## Arabidopsis thaliana Glucose-6-phosphate 1-dehydrogenase 5, cytoplasmic (G6PD5)

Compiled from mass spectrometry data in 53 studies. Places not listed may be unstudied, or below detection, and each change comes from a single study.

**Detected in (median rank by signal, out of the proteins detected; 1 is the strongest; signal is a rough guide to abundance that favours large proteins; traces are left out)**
* leaf epidermis (Arabidopsis thaliana with Fusarium graminearum); no. 550 of 3600 (1 study)
* root; no. 750 of 5700 (6 studies, 520 to 1000)
* leaf epidermis; no. 810 of 3700 (1 study)
* seed; no. 1200 of 7800 (1 study)
* whole plant; no. 1100 of 4600 (5 studies, 1000 to 3300)
* seedling; no. 1200 of 4000 (17 studies, middle half 1100 to 1900)
* cell suspension culture; no. 1300 of 4800 (1 study)
* leaf; no. 980 of 2600 (11 studies, middle half 920 to 1500)
* mature pollen; no. 1300 of 3700 (1 study)
* seedling (Arabidopsis thaliana with Actinacidiphila bryophytorum); no. 1100 of 2400 (1 study)
* cultured cells; no. 1600 of 5100 (2 studies, 950 to 2200)
* shoot; no. 1600 of 4400 (5 studies, 1300 to 3700)
* dry seed; no. 1600 of 2800 (1 study)
* rosette; no. 1900 of 3800 (3 studies, 1200 to 2300)
* seedling (Arabidopsis thaliana with Actinacidiphila cocklensis); no. 1600 of 2400 (1 study)

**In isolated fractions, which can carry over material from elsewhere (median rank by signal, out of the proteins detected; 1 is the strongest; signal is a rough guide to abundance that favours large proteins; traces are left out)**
* cultured cells, clathrin-coated vesicles; no. 740 of 3400 (1 study)
* seed, polysomes; no. 1200 of 6400 (1 study)
* cell suspension culture, soluble fraction; no. 1700 of 6000 (1 study)
* seed, monosomes; no. 1900 of 6300 (1 study)

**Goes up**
* 48 h white light vs 0 h (etiolated) [whole seedlings of Arabidopsis thaliana Col-0 grown 3 days in the dark]: 3.4x (n=3)
* 72 h white light vs 0 h (etiolated) [whole seedlings of Arabidopsis thaliana Col-0 grown 3 days in the dark]: 2.8x (n=3)
* 96 h white light vs 0 h (etiolated) [whole seedlings of Arabidopsis thaliana Col-0 grown 3 days in the dark]: 2.3x (n=3)
* var1-1 mutant vs wild type, under cold stress at 12 °C [whole Arabidopsis thaliana plants]: 1.9x (n=3)

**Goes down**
* amiNAA10 knockdown vs wild type [leaves of Arabidopsis thaliana]: 1.6x (n=3)

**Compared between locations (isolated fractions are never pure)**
* purified trichomes vs trichome-depleted leaf [Arabidopsis thaliana]: 3.1x lower (n=4)